== Plasma metabolites of PWK/PhJ mice during acute Plasmodium chabaudi infection (1 to 332 of 665) ==

PWK/PhJ is a wild-derived inbred strain of Mus musculus musculus. Female PWK/PhJ mice were given red blood cells infected with the rodent malaria parasite Plasmodium chabaudi. Plasma from animals culled over the acute infection is combined here, as part of a comparison of eight genetically diverse strains.

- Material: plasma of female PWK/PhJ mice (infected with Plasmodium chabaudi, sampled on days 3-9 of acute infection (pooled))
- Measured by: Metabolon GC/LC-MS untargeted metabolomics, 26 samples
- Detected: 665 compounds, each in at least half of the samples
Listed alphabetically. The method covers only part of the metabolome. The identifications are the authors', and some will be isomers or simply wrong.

- 1,2,3-Benzenetriol sulfate [seen in 24 of 26]
- 1,5-Anhydroglucitol
- 1-Carboxyethylisoleucine [seen in 25 of 26]
- 1-Carboxyethylleucine
- 1-Carboxyethylphenylalanine
- 1-Carboxyethyltyrosine [seen in 25 of 26]
- 1-Carboxyethylvaline
- 1-Methyl-4-imidazoleacetic acid
- 1-Methyl-5-imidazoleacetic acid
- 1-Methyladenosine
- 1-Methylhistamine
- 1-Methylhistidine [seen in 25 of 26]
- 1-Methylnicotinamide [seen in 25 of 26]
- 1-Pyrroline-5-carboxylic acid [seen in 22 of 26]
- 1-Ribosylimidazoleacetic acid (tentative)
- 12,13-DiHOME
- 12-HEPE [seen in 25 of 26]
- 12-HETE
- 12-HHTrE [seen in 14 of 26]
- 13-HODE or 9-HODE [seen in 22 of 26]
- 14-HDoHE or 17-HDoHE [seen in 25 of 26]
- 16-Hydroxypalmitic acid
- 2'-Deoxycytidine
- 2'-Deoxyuridine
- 2'-O-Methylcytidine
- 2'-O-Methyluridine
- 2,3-Dihydroxy-5-methylthio-4-pentenoic acid (tentative)
- 2,3-Dihydroxyisovaleric acid
- 2,6-Dihydroxybenzoic acid
- 2-(4-Hydroxyphenyl)propionic acid [seen in 23 of 26]
- 2-Aminoadipic acid [seen in 24 of 26]
- 2-Aminoheptanoic acid [seen in 24 of 26]
- 2-Aminooctanoic acid
- 2-Aminophenol sulfate
- 2-Butenoylglycine [seen in 23 of 26]
- 2-Hydroxy-3-methylvaleric acid
- 2-Hydroxyadipic acid [seen in 25 of 26]
- 2-Hydroxybutyric acid or 2-Hydroxyisobutyric acid
- 2-Hydroxydecanoic acid
- 2-Hydroxyglutaric acid
- 2-Hydroxyisocaproic acid [seen in 24 of 26]
- 2-Hydroxyisovaleric acid
- 2-Hydroxylauric acid [seen in 22 of 26]
- 2-Hydroxyoctanoic acid [seen in 18 of 26]
- 2-Hydroxypalmitic acid
- 2-Hydroxyphenylacetic acid [seen in 25 of 26]
- 2-Hydroxystearic acid [seen in 14 of 26]
- 2-Isopropylmalic acid [seen in 24 of 26]
- 2-Methylbutyrylglycine [seen in 16 of 26]
- 2-Oxindole-3-acetic acid [seen in 25 of 26]
- 2-Oxoadipic acid
- 2-Oxoarginine (tentative)
- 2-Oxoglutaric acid
- 2S,3R-Dihydroxybutyric acid [seen in 20 of 26]
- 3,4-Dihydroxybutyric acid
- 3-(4-Hydroxyphenyl)lactic acid
- 3-Hydroxy-2-ethylpropionic acid
- 3-Hydroxy-3-methylglutaric acid
- 3-Hydroxyadipic acid (tentative)
- 3-Hydroxybutyric acid [seen in 25 of 26]
- 3-Hydroxydecanoic acid
- 3-Hydroxydodecanoic acid
- 3-Hydroxyhexadecanoic acid [seen in 13 of 26]
- 3-Hydroxyhexanoic acid
- 3-Hydroxyhexanoylcarnitine [seen in 18 of 26]
- 3-Hydroxyisobutyric acid [seen in 25 of 26]
- 3-Hydroxyisovaleric acid
- 3-Hydroxyoctanoic acid
- 3-Hydroxyoleic acid (tentative)
- 3-Hydroxypropylmercapturic acid
- 3-Hydroxysebacic acid [seen in 25 of 26]
- 3-Hydroxystearic acid
- 3-Hydroxytetradecanoic acid
- 3-Methoxytyrosine
- 3-Methyl-2-oxobutanoic acid
- 3-Methyl-2-oxopentanoic acid
- 3-Methyladipic acid [seen in 18 of 26]
- 3-Methylcrotonylglycine
- 3-Methylglutaconic acid
- 3-Methylhistidine
- 3-Phenylpropanoic acid [seen in 25 of 26]
- 3-Phosphoglyceric acid
- 3-Ureidoisobutyric acid [seen in 13 of 26]
- 3-Ureidopropionic acid
- 4-Acetamidobutanoic acid
- 4-Ethylcatechol sulfate [seen in 14 of 26]
- 4-Guanidinobutanoic acid
- 4-Hydroxybenzaldehyde [seen in 18 of 26]
- 4-Hydroxybutyric acid [seen in 24 of 26]
- 4-Hydroxycinnamic acid [seen in 17 of 26]
- 4-Hydroxycinnamic acid sulfate [seen in 15 of 26]
- 4-Hydroxyhippuric acid
- 4-Hydroxyphenylacetic acid [seen in 19 of 26]
- 4-Hydroxyphenylacetic acid sulfate
- 4-Hydroxyphenylpyruvic acid
- 4-Methyl-2-oxopentanoic acid
- 4-Methylcatechol sulfate
- 4-Methylhexanoylglycine [seen in 18 of 26]
- 4-Pyridoxic acid
- 4-Vinylphenol sulfate
- 5'-Methylthioadenosine
- 5,6-Dihydrouracil [seen in 25 of 26]
- 5,6-Dihydrouridine
- 5-Hydroxyhexanoic acid
- 5-Hydroxyindoleacetic acid
- 5-Hydroxylysine [seen in 18 of 26]
- 5-Methyl-2'-deoxycytidine
- 5-Methylcytidine [seen in 23 of 26]
- 5-Methyluridine
- 6-Hydroxyindole sulfate
- 6-Oxopiperidine-2-carboxylic acid [seen in 24 of 26]
- 7-Methylguanine
- 7alpha-Hydroxy-3-oxo-4-cholestenoic acid
- 9,10-DiHOME
- Adenine
- Adenosine [seen in 23 of 26]
- Adipic acid [seen in 25 of 26]
- ADMA or SDMA
- ADP-ribose [seen in 22 of 26]
- Alanine
- Allantoin
- alpha-Ketoglutaramate (tentative)
- alpha-Tocopherol
- AMP
- Anserine
- Arabinose [seen in 17 of 26]
- Arabitol or Xylitol
- Arabonic acid or Xylonic acid
- Arachidonic acid
- Arginine
- Argininic acid (tentative)
- Asparagine
- Aspartic acid
- Azelaic acid [seen in 25 of 26]
- Benzoic acid
- beta-Muricholic acid
- beta-Sitosterol
- Betaine
- Bilirubin (tentative) [seen in 24 of 26]
- Biliverdin
- Biopterin
- Butyrylglycine
- C-Glycosyltryptophan
- Caffeic acid sulfate [seen in 24 of 26]
- cAMP
- Campesterol
- CAR 10:0
- CAR 10:1
- CAR 12:0
- CAR 12:1
- CAR 14:0
- CAR 14:1 (tentative)
- CAR 15:0 (tentative) [seen in 24 of 26]
- CAR 16:0
- CAR 16:0;OH
- CAR 16:1 (tentative)
- CAR 17:0 (tentative)
- CAR 18:0
- CAR 18:0;DC (tentative) [seen in 24 of 26]
- CAR 18:1
- CAR 18:1;DC (tentative)
- CAR 18:1;OH
- CAR 18:2 (tentative)
- CAR 18:3 (tentative) [seen in 19 of 26]
- CAR 20:0 (tentative)
- CAR 20:1 (tentative)
- CAR 20:2 (tentative)
- CAR 20:3 (tentative) [seen in 13 of 26]
- CAR 20:4 [seen in 19 of 26]
- CAR 22:0 (tentative)
- CAR 22:1 (tentative) [seen in 25 of 26]
- CAR 24:0 (tentative)
- CAR 24:1 (tentative)
- CAR 2:0
- CAR 3:0
- CAR 3:0;DC [seen in 25 of 26]
- CAR 4:0
- CAR 4:0;OH
- CAR 5:0
- CAR 5:0;DC [seen in 24 of 26]
- CAR 6:0 [seen in 23 of 26]
- CAR 6:0;DC
- CAR 6:0;OH
- CAR 8:0 [seen in 21 of 26]
- Carboxyethyl-GABA [seen in 22 of 26]
- Carnitine
- Carnosine
- Carotene diol [seen in 20 of 26]
- Catechol sulfate
- Cer 17:1;O2/16:0 (tentative)
- Cer 18:0;O2/16:0
- Cer 18:1;O2/14:0 or Cer 16:1;O2/16:0 (tentative) [seen in 15 of 26]
- Cer 18:1;O2/16:0
- Cer 18:1;O2/17:0 (tentative) [seen in 24 of 26]
- Cer 18:1;O2/18:0 (tentative)
- Cer 18:1;O2/24:2 (tentative)
- Cer 18:2;O2/22:0 (tentative)
- Cer 38:1;O2 (tentative)
- Cer 40:2;O2 (tentative) [seen in 25 of 26]
- Cholest-4-en-3-one
- Cholesterol
- Choline
- Cinnamoylglycine [seen in 25 of 26]
- Citric acid
- Citrulline
- CMPF (tentative) [seen in 15 of 26]
- Corticosterone
- Creatine
- Creatinine
- Cysteine
- Cysteine-glutathione disulfide
- Cystine
- Cytidine
- Cytosine [seen in 24 of 26]
- Daidzein [seen in 25 of 26]
- Daidzein 7-O-glucuronide [seen in 25 of 26]
- Daidzein sulfate [seen in 25 of 26]
- Deoxycarnitine
- Deoxycholic acid
- DG 14:0_18:1 or DG 16:0_16:1 (tentative) [seen in 23 of 26]
- DG 16:0_18:1 (tentative)
- DG 16:0_18:2 (tentative)
- DG 16:0_18:3 (tentative) [seen in 25 of 26]
- DG 16:0_20:4 (tentative)
- DG 16:1_18:2 (tentative) [seen in 25 of 26]
- DG 16:1_18:2 or DG 16:0_18:3 (tentative)
- DG 16:1_20:4 (tentative) [seen in 20 of 26]
- DG 18:0/20:4 (tentative)
- DG 18:0_18:2 (tentative) [seen in 25 of 26]
- DG 18:1_18:1 (tentative)
- DG 18:1_18:2
- DG 18:1_20:4 (tentative)
- DG 18:2_18:2 (tentative)
- DG 18:2_18:3 (tentative)
- DG 18:2_20:4 (tentative)
- DG 18:2_22:6 (tentative)
- DHA
- Dihydrobiopterin
- Dihydrocaffeic acid sulfate [seen in 13 of 26]
- Dihydroorotic acid
- Dimethyl sulfone [seen in 25 of 26]
- Dimethylglycine
- Docosanedioic acid
- Dodecanedioic acid
- Ectoine [seen in 13 of 26]
- Eicosanedioic acid
- EPA
- Ergothioneine
- Erythritol [seen in 17 of 26]
- Erythronic acid (tentative)
- Ethyl glucuronide [seen in 13 of 26]
- Ethylmalonic acid
- FA 10:0
- FA 10:1 (tentative)
- FA 11:1
- FA 12:0
- FA 12:1
- FA 12:2 (tentative)
- FA 14:1
- FA 14:2 (tentative)
- FA 16:1;DC (tentative)
- FA 16:2
- FA 17:0
- FA 17:1
- FA 18:3
- FA 19:0
- FA 19:1
- FA 20:0
- FA 20:1
- FA 20:2
- FA 20:3
- FA 22:1
- FA 22:2
- FA 22:3 [seen in 16 of 26]
- FA 22:3 (tentative) [seen in 19 of 26]
- FA 22:4
- FA 22:5
- FA 24:6
- FA 6:0
- FA 7:1;DC (tentative)
- FA 8:0
- FAD
- Ferulic acid [seen in 15 of 26]
- Ferulic acid 4-sulfate [seen in 23 of 26]
- Formiminoglutamic acid
- Fructose [seen in 17 of 26]
- Fumaric acid
- Galactonic acid [seen in 25 of 26]
- gamma-Glutamyl-epsilon-lysine [seen in 22 of 26]
- gamma-Glutamylcitrulline (tentative)
- gamma-Glutamylglutamic acid
- gamma-Glutamylglutamine
- gamma-Glutamylglycine
- gamma-Glutamylisoleucine (tentative)
- gamma-Glutamylleucine
- gamma-Glutamyllysine
- gamma-Glutamylmethionine
- gamma-Glutamylphenylalanine
- gamma-Glutamylthreonine
- gamma-Glutamyltryptophan [seen in 25 of 26]
- gamma-Glutamyltyrosine
- gamma-Glutamylvaline
- gamma-Tocopherol or beta-Tocopherol
- Genistein [seen in 17 of 26]
- Genistein glucuronide (tentative) [seen in 19 of 26]
- Genistein sulfate (tentative) [seen in 22 of 26]
- Gentisic acid [seen in 21 of 26]
- Gluconic acid [seen in 25 of 26]
- Glucose
- Glucuronic acid
- Glutamic acid
- Glutamine
- Glutaric acid
- Glutathione disulfide
- Glyceric acid
- Glycerol
- Glycerol 3-phosphate
- Glycerophosphocholine
- Glycerophosphoethanolamine
- Glycerophosphoglycerol
- Glycine
- Glycitein sulfate [seen in 18 of 26]
- Glycolic acid [seen in 25 of 26]
- Guaiacol sulfate [seen in 15 of 26]
- Guanidoacetic acid
- Guanosine [seen in 19 of 26]
- Gulonic acid (tentative)
- Heme
- Hercynine (tentative)
- Hexadecanedioic acid
- Hexanoylglycine
- HexCer 18:1;O2/16:0

Heme-breakdown products, biliverdin and tentatively bilirubin, appear with heme itself and itaconic acid, which fits destruction of infected red cells and innate immune activation. Microbial co-metabolites such as hippuric acid are also detected. Because several days of infection are pooled, the list spans early and peak disease.